Title: Homo sapiens HGS, Hepatocyte growth factor-regulated tyrosine kinase substrate (entries 1 to 237 of 948)

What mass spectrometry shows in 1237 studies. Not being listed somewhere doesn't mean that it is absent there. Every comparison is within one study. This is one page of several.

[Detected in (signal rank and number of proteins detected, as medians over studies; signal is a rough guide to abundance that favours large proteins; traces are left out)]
* osteoblasts; rank 320 of 7100 (1 study)
* giant cell tumor of bone cells; rank 470 of 7000 (1 study)
* osteosarcoma cells; rank 570 of 7100 (1 study)
* MRC-5 cells (Homo sapiens with Simian adenovirus Y25 with Severe acute respiratory syndrome coronavirus 2); rank 550 of 5900 (1 study)
* AC16 cells (Homo sapiens with Severe acute respiratory syndrome coronavirus 2); rank 480 of 4400 (1 study)
* mammary epithelial and breast cancer cell lines; rank 490 of 4300 (1 study)
* fibroblasts (Homo sapiens with Murine respirovirus); rank 640 of 7300 (1 study)
* pericytes (Homo sapiens with Human immunodeficiency virus 1 with Severe acute respiratory syndrome coronavirus 2); rank 610 of 6500 (1 study)
* SaOS-2 cells; rank 640 of 7000 (1 study)
* HFFF-TERT fibroblasts; rank 650 of 6900 (2 studies, 620 to 690)
* iPSC-derived astrocytes (Homo sapiens with JC polyomavirus); rank 690 of 7600 (1 study)
* HFFF-TERT fibroblasts (Homo sapiens with Vaccinia virus); rank 670 of 6900 (2 studies, 640 to 700)
* CHME3 cells; rank 500 of 3800 (1 study)
* pericytes (Homo sapiens with Severe acute respiratory syndrome coronavirus 2); rank 680 of 6500 (1 study)
* mesangial cells; rank 710 of 6800 (1 study)
* SNU-C5 cells (Homo sapiens with Escherichia coli); rank 820 of 9100 (1 study)
* SNU-C5 cells; rank 770 of 8000 (1 study)
* luminal progenitor cells; rank 670 of 5800 (1 study)
* KBM-7 cells; rank 780 of 7500 (1 study)
* iPSC-derived retinal pigment epithelium; rank 790 of 7600 (1 study)
* hippocampal graft (Homo sapiens with Mus musculus); rank 810 of 7600 (1 study)
* MCF7 and T47D cells; rank 800 of 7400 (1 study)
* medulloblastoma tumor; rank 850 of 8300 (1 study)
* esophageal epithelium; rank 470 of 2500 (1 study)
* metastatic pancreatic ductal adenocarcinoma tumor; rank 800 of 7000 (1 study)
* 1BR3-hTERT cells; rank 830 of 7400 (1 study)
* renal proximal tubular epithelial cells (Homo sapiens with BK polyomavirus); rank 840 of 7500 (1 study)
* HLE-B3 cells; rank 660 of 4600 (1 study)
* renal proximal tubular epithelial cells; rank 860 of 7500 (1 study)
* SK-N-SH cells (Homo sapiens with Severe acute respiratory syndrome coronavirus 2); rank 670 of 4600 (1 study)
* embryoid bodies; rank 840 of 7200 (1 study)
* hTERT RPE-1 cells; rank 840 of 7100 (3 studies, 620 to 880)
* iPSC-derived neuronal cells; rank 870 of 7600 (1 study)
* urothelial cells; rank 870 of 7500 (1 study)
* valve interstitial cells; rank 880 of 7600 (1 study)
* LNCaP AI cells; rank 830 of 6700 (1 study)
* HFFF2 cells; rank 830 of 6700 (1 study)
* iPSC-derived midbrain progenitor cells; rank 830 of 6700 (1 study)
* VL-17A cells; rank 800 of 6100 (1 study)
* bone marrow mesenchymal stem cells; rank 760 of 5500 (2 studies, 530 to 990)
* MNT-1 cells; rank 780 of 5800 (2 studies, 380 to 1200)
* MRC-5 cells; rank 720 of 4700 (2 studies, 570 to 860)
* urothelial cells (Homo sapiens with BK polyomavirus); rank 910 of 7500 (1 study)
* testis; rank 800 of 5700 (1 study)
* cervical squamous cell carcinoma cells; rank 840 of 6300 (1 study)
* entorhinal cortex; rank 730 of 4800 (1 study)
* retinal pigment epithelium; rank 890 of 7100 (1 study)
* kidney tubular epithelial cells; rank 1000 of 9200 (1 study)
* MEL202 R625G-DEG cells; rank 940 of 7900 (1 study)
* iPSC-derived neural cells; rank 970 of 8300 (1 study)
* NB1 cells; rank 980 of 8300 (2 studies, 570 to 1400)
* low-grade serous ovarian carcinoma cell lines; rank 790 of 5500 (1 study)
* fibroblasts; rank 900 of 6800 (5 studies, 630 to 1800)
* blood serum; rank 400 of 1300 (1 study)
* HaCaT cells (Homo sapiens with Human alphaherpesvirus 1); rank 850 of 5800 (1 study)
* telencephalic organoids; rank 870 of 5900 (1 study)
* synovial fibroblasts; rank 880 of 6000 (1 study)
* dorsolateral prefrontal cortex; rank 600 of 2800 (1 study)
* neurons; rank 860 of 5800 (1 study)
* synovial membrane; rank 960 of 7000 (1 study)
* MD55A3 cells; rank 1000 of 7700 (1 study)
* U-87 MG cells; rank 990 of 7400 (3 studies, 910 to 1900)
* BT-549 cells; rank 890 of 5900 (4 studies, 740 to 1900)
* double-positive cells; rank 880 of 5800 (1 study)
* SK-OV-3 cells; rank 770 of 4400 (4 studies, 590 to 1100)
* Merkel cell carcinoma xenograft tumor (Homo sapiens with Mus musculus); rank 1200 of 11000 (1 study)
* cerebral cortex; rank 880 of 5500 (5 studies, 580 to 1800)
* Hs 578T cells; rank 900 of 5600 (2 studies, 460 to 1300)
* DAOY cells; rank 920 of 5900 (2 studies, 560 to 1300)
* ES-2 cells; rank 840 of 4800 (1 study)
* medulloblastoma; rank 1100 of 7700 (2 studies, 810 to 1300)
* LS180 cells; rank 1300 of 11000 (1 study)
* SNU-423 cells; rank 1000 of 6600 (1 study)
* pancreatic tumor; rank 1100 of 7600 (3 studies, 970 to 1400)
* prefrontal cortex; rank 880 of 5100 (2 studies, 860 to 910)
* CA1 region of hippocampus; rank 910 of 5300 (1 study)
* perirhinal cortex; rank 870 of 4900 (1 study)
* BJ-5ta cells; rank 1000 of 6400 (1 study)
* pericytes; rank 1000 of 6500 (1 study)
* IMR-90 cells; rank 1100 of 7500 (1 study)
* 1321N1 cells; rank 1300 of 11000 (1 study)
* lentoid bodies; rank 1200 of 8700 (1 study)
* head and neck squamous cell carcinoma tumor; rank 1200 of 9200 (1 study)
* HFFF-TERT fibroblasts (Homo sapiens with Human betaherpesvirus 5); rank 1100 of 7000 (2 studies, 960 to 1200)
* pluripotent stem cell-derived neurons; rank 820 of 4100 (1 study)
* JHOC-5 cells; rank 1100 of 6900 (2 studies, 980 to 1200)
* GSC456 glioblastoma stem cells; rank 1100 of 7000 (1 study)
* SK-MEL-2 cells; rank 1100 of 6600 (1 study)
* T24 cells; rank 1000 of 6100 (2 studies, 490 to 1600)
* A549 cells (Homo sapiens with Simian adenovirus Y25 with Severe acute respiratory syndrome coronavirus 2); rank 1100 of 6400 (1 study)
* SEM cells; rank 1200 of 8100 (1 study)
* LM2 cells; rank 1200 of 7400 (1 study)
* iPSC-derived dopaminergic neurons; rank 1300 of 8800 (1 study)
* HCT-15 cells; rank 1000 of 5900 (2 studies, 340 to 1700)
* WM239A cells; rank 1100 of 7200 (1 study)
* HCA2 fibroblasts; rank 600 of 2000 (1 study)
* SKOV3-IP1 cells; rank 1100 of 6300 (1 study)
* LGG275 astrocytoma cells; rank 1000 of 5300 (1 study)
* midbrain organoids; rank 900 of 4400 (2 studies, 800 to 1000)
* OKF6/TERT1 cells; rank 880 of 4100 (1 study)
* iPSC-derived myoblasts; rank 1000 of 5700 (1 study)
* HK-2 cells (Homo sapiens with Severe acute respiratory syndrome coronavirus 2); rank 910 of 4300 (1 study)
* pancreatic stellate cells; rank 710 of 2600 (2 studies, 650 to 770)
* OPM-2 cells; rank 1300 of 8100 (1 study)
* temporal cortex; rank 960 of 4800 (2 studies, 930 to 1000)
* HFF-1 cells (Homo sapiens with Monkeypox virus); rank 770 of 3000 (1 study)
* HEK293T cells (Homo sapiens with Human immunodeficiency virus 1); rank 400 of 800 (1 study)
* melanoma; rank 1200 of 7300 (3 studies, 980 to 2300)
* bronchial epithelial cells (Homo sapiens with Severe acute respiratory syndrome-related coronavirus); rank 1000 of 5400 (1 study)
* bronchial epithelial cells (Homo sapiens with Severe acute respiratory syndrome coronavirus 2); rank 1000 of 5400 (1 study)
* frontal cortex; rank 840 of 3500 (6 studies, 410 to 1200)
* ovarian clear cell carcinoma cells; rank 1100 of 6100 (1 study)
* EGI-1 cells; rank 1100 of 5800 (1 study)
* liver sinusoidal endothelial cells; rank 1200 of 6800 (1 study)
* HEL cells; rank 1100 of 5500 (1 study)
* cancer cell lines; rank 1200 of 6900 (2 studies)
* cancer-associated fibroblasts; rank 1200 of 6700 (2 studies, 870 to 1500)
* GAMG cells; rank 1200 of 7000 (2 studies)
* right atrial appendage; rank 920 of 3900 (1 study)
* NCI-H2030 cells; rank 1100 of 5600 (2 studies, 1000 to 1200)
* bone marrow mesenchymal stromal cells; rank 1000 of 4800 (2 studies, 820 to 1200)
* OCI-Ly1 cells; rank 1300 of 7900 (1 study)
* lung endothelial cells; rank 1400 of 8500 (1 study)
* K029A cells; rank 1200 of 6600 (1 study)
* ARPE-19 cells; rank 1200 of 6600 (2 studies, 1100 to 1300)
* MAST109 cells; rank 1400 of 8700 (1 study)
* RPE1 cells; rank 920 of 3800 (4 studies, 810 to 1600)
* TEX cells; rank 1200 of 6800 (1 study)
* LPS141 cells; rank 1200 of 6600 (1 study)
* MOLT-4 cells; rank 1100 of 5600 (2 studies, 1100 to 1200)
* Mast97 cells; rank 1400 of 8700 (1 study)
* A549 cells (Homo sapiens with Severe acute respiratory syndrome coronavirus 2); rank 970 of 4100 (4 studies, 690 to 2000)
* ABC-1 cells; rank 880 of 3300 (1 study)
* kidney endothelial cells; rank 1400 of 8500 (1 study)
* premotor cortex; rank 930 of 3700 (1 study)
* pancreatic neuroendocrine neoplasm; rank 1300 of 7000 (1 study)
* SCC13 cells; rank 1000 of 4400 (1 study)
* cortical organoids; rank 1100 of 4900 (4 studies, 820 to 1200)
* COR-L24 cells; rank 1400 of 8500 (1 study)
* SNU-387 cells; rank 1200 of 6300 (2 studies, 1200 to 1300)
* blood outgrowth endothelial cells; rank 1400 of 8300 (1 study)
* differentiated neural progenitor cells; rank 1200 of 5900 (1 study)
* CaOV3 cells; rank 1100 of 5000 (1 study)
* cardiac endothelial cells; rank 1400 of 8400 (1 study)
* hippocampus; rank 1000 of 4100 (4 studies, 470 to 1200)
* dental pulp stem cells; rank 1000 of 4400 (1 study)
* neural progenitor cells; rank 1300 of 6500 (4 studies, 1000 to 1900)
* NLF cells; rank 940 of 3600 (1 study)
* brain endothelial cells; rank 1500 of 8500 (1 study)
* articular chondrocytes; rank 1300 of 7200 (1 study)
* DU145 cells; rank 1300 of 6200 (2 studies, 1200 to 1300)
* induced neurons; rank 1200 of 5900 (5 studies, 720 to 1900)
* choroid plexus organoids; rank 1300 of 6300 (1 study)
* MFM223 and MDA-MB-231 cells; rank 1300 of 6900 (1 study)
* gastric cancer cell lines; rank 1400 of 7500 (1 study)
* reticulocytes; rank 550 of 1200 (1 study)
* fibroblasts (Homo sapiens with Human betaherpesvirus 5); rank 1300 of 6900 (1 study)
* Panc 10.05 cells; rank 1200 of 5500 (1 study)
* A549 cells; rank 1300 of 6300 (28 studies, middle half 940 to 1500)
* HaCaT cells; rank 1200 of 5800 (5 studies, 840 to 2000)
* BT-20 cells; rank 1300 of 6000 (2 studies, 980 to 1600)
* intestinal epithelial cell monolayers; rank 1200 of 5500 (1 study)
* A-498 cells; rank 1200 of 5300 (2 studies, 900 to 1500)
* LX-2 cells; rank 1400 of 7300 (2 studies, 1200 to 1600)
* liver endothelial cells; rank 1500 of 8400 (1 study)
* hepatic stellate cells; rank 1300 of 6400 (1 study)
* LP-1 cells; rank 1500 of 8100 (1 study)
* HEK293T cells (Homo sapiens with Human immunodeficiency virus 2); rank 470 of 820 (1 study)
* RKO cells; rank 1200 of 5600 (8 studies, middle half 1100 to 1500)
* HFF-1 cells; rank 1100 of 4700 (4 studies, 870 to 1400)
* HFFF2 cells (Homo sapiens with Human betaherpesvirus 5); rank 1400 of 6800 (1 study)
* astrocytes (Homo sapiens with Severe acute respiratory syndrome coronavirus 2); rank 1200 of 5600 (1 study)
* JeKo-1 cells; rank 1200 of 5500 (1 study)
* middle temporal gyrus; rank 950 of 3200 (1 study)
* coronary artery endothelial cells; rank 1100 of 4700 (3 studies, 940 to 1400)
* pleura; rank 1200 of 5500 (1 study)
* A549-hACE2 cells; rank 1400 of 6700 (1 study)
* sensorimotor cortex; rank 940 of 3200 (1 study)
* myoblasts; rank 970 of 3400 (1 study)
* bone marrow stromal cells; rank 890 of 2800 (2 studies, 750 to 1000)
* HMC3 cells; rank 1500 of 8100 (2 studies, 1200 to 1800)
* cartilage chondrocytes; rank 940 of 3100 (1 study)
* A549-hACE2 cells (Homo sapiens with Severe acute respiratory syndrome coronavirus 2); rank 1400 of 6700 (1 study)
* astrocytes (Homo sapiens with Human immunodeficiency virus 1 with Severe acute respiratory syndrome coronavirus 2); rank 1300 of 5600 (1 study)
* BEAS-2B cells; rank 1200 of 5200 (2 studies, 1100 to 1300)
* SW1990 cells; rank 1400 of 7000 (1 study)
* coronary artery smooth muscle cells; rank 1000 of 3600 (2 studies)
* placenta barrier model; rank 1400 of 7000 (1 study)
* HFF-1 cells (Homo sapiens with Human betaherpesvirus 5); rank 1200 of 5100 (1 study)
* KCNR cells; rank 1600 of 8700 (1 study)
* dermal microvascular endothelial cells; rank 1400 of 6700 (2 studies, 1100 to 1700)
* SH-SY5Y cells; rank 1500 of 7300 (14 studies, middle half 1300 to 1700)
* KM12L4a cells; rank 1300 of 5600 (1 study)
* iPSC-derived cortical neurons; rank 1300 of 5500 (2 studies, 900 to 1600)
* neuroblastoma cells; rank 1100 of 3800 (1 study)
* Ewing sarcoma cells; rank 1500 of 7300 (1 study)
* UPMM2 cells; rank 950 of 3000 (1 study)
* tumor; rank 1400 of 6200 (1 study)
* dermal fibroblasts; rank 1300 of 5300 (10 studies, middle half 1100 to 1600)
* Hep3B2.1-7 cells; rank 1400 of 6600 (1 study)
* astrocytes; rank 1100 of 4000 (3 studies, 920 to 1400)
* HFE145 cells; rank 860 of 2400 (1 study)
* carotid artery; rank 820 of 2200 (1 study)
* EA.hy926 cells; rank 1600 of 7900 (2 studies, 1300 to 1800)
* OECM-1 cells; rank 1400 of 6700 (1 study)
* H1299 cells; rank 1500 of 7300 (3 studies, 1100 to 1500)
* pancreatic cancer cells; rank 1500 of 7000 (2 studies, 1200 to 1800)
* UT-7 cells; rank 1400 of 5900 (1 study)
* enteroids; rank 1400 of 6300 (1 study)
* foreskin fibroblasts; rank 970 of 3000 (3 studies, 330 to 1400)
* PANC-1 and stellate cell co-culture; rank 830 of 2200 (1 study)
* platelets; rank 1000 of 3300 (6 studies, 720 to 2500)
* HPNE cells; rank 1200 of 4900 (1 study)
* neural stem cells; rank 1600 of 8400 (2 studies, 1500 to 1700)
* peripheral blood mononuclear cells; rank 1400 of 5900 (5 studies, 920 to 1900)
* glioblastoma cells; rank 1300 of 5000 (6 studies, 620 to 2300)
* red blood cells; rank 520 of 840 (3 studies, 460 to 610)
* HMEC-1 cells; rank 1000 of 3300 (1 study)
* OE33 cells; rank 1200 of 4600 (2 studies, 1100 to 1300)
* skin organoid epidermis; rank 1500 of 7100 (1 study)
* SET-2 cells; rank 1400 of 5900 (1 study)
* cerebellum; rank 1100 of 3700 (5 studies, 900 to 1700)
* mesenchymal stem cells; rank 1300 of 4800 (4 studies, 810 to 3000)
* thyroid; rank 800 of 1900 (1 study)
* U251 cells; rank 1300 of 5400 (3 studies, 1300 to 1600)
* HEL92.1.7 cells; rank 1400 of 5800 (1 study)
* SK-MEL-28 cells; rank 1500 of 7000 (2 studies, 1300 to 1800)
* HUVEC; rank 1400 of 6300 (6 studies, 1200 to 3300)
* liver spheroids; rank 1400 of 5900 (1 study)
* U2OS cells; rank 1300 of 5200 (18 studies, middle half 1100 to 1500)
* HBEC3-KT cells; rank 1200 of 4600 (1 study)
* skin fibroblasts; rank 1200 of 4100 (9 studies, middle half 870 to 1400)
* HGEK-16 gingival keratinocytes (Homo sapiens with Aggregatibacter actinomycetemcomitans); rank 1100 of 3300 (1 study)
* myoblasts (Homo sapiens with Zika virus); rank 1100 of 3300 (1 study)
* white matter; rank 1100 of 3600 (3 studies, 580 to 1200)
* RPTEC/TERT1 cells; rank 1100 of 3300 (2 studies, 880 to 1200)
* MDA-MB-231 cells; rank 1200 of 4600 (36 studies, middle half 900 to 1600)